Title: ATP-dependent Clp protease ATP-binding subunit ClpC (clpC) in Staphylococcus aureus

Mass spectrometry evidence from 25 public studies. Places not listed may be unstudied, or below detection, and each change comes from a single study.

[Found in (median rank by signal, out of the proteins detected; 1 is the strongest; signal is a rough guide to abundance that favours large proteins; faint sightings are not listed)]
• cultured cells: no. 170 of 1300 (22 studies, middle half 75 to 220)

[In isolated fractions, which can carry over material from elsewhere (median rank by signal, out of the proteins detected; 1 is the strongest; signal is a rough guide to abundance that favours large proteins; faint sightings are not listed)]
• cultured cells, cell surface: no. 76 of 660 (2 studies, 36 to 120)
• cultured cells, culture medium: no. 220 of 1000 (2 studies, 150 to 290)

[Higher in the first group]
• xdrA mutant vs wild type, stationary phase (15 h) — secreted proteins (TCA-precipitated culture supernatant) of Staphylococcus aureus USA300 LAC grown in TSB for 15 h — 1.6x (n=3)
• 3.13 µM I16 vs DMSO, exponential phase — Staphylococcus aureus NCTC 8325 cultures in exponential growth phase — 1.8x (n=3)
• 6 µM L15 (5 h) vs DMSO — Staphylococcus aureus USA300 Lac (JE2) cells — 8.7x (n=4)
• 16 h vs 3 h of growth — cells of Staphylococcus aureus USA300 LAC grown in TSB — 2.6x (n=4)

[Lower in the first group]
• Stk1 (pknB) disruption vs control sdrE disruption — Staphylococcus aureus USA300 JE2 transposon mutants grown overnight in Todd Hewitt broth — 1.5x (n=4)
• stp deletion vs wild type — Staphylococcus aureus cultures exposed to acidic DMEM — 2x (n=4)
• pknB deletion vs wild type — Staphylococcus aureus cultures exposed to acidic DMEM — 1.6x (n=4)
• crizotinib (0.5x MIC, 1 h) vs untreated — S. aureus Newman cultured in TSB — 3.3x (n=3)
• crizotinib (0.5x MIC, 2 h) vs untreated — S. aureus Newman cultured in TSB — 5.3x (n=3)
• A549 cell infection environment vs TSB medium — ciprofloxacin-sensitive Staphylococcus aureus (strain NCTC 8325 background) — 1.6x (n=3)
• ciprofloxacin-resistant vs ciprofloxacin-sensitive strain, both in TSB medium — ciprofloxacin-resistant Staphylococcus aureus (strain NCTC 8325 background) vs ciprofloxacin-sensitive Staphylococcus aureus (strain NCTC 8325 background) — 2x (n=3)
• cefazolin (16 µg/mL) vs untreated — Staphylococcus aureus USA300 JE2 cultures in BHI broth — 1.6x (n=3)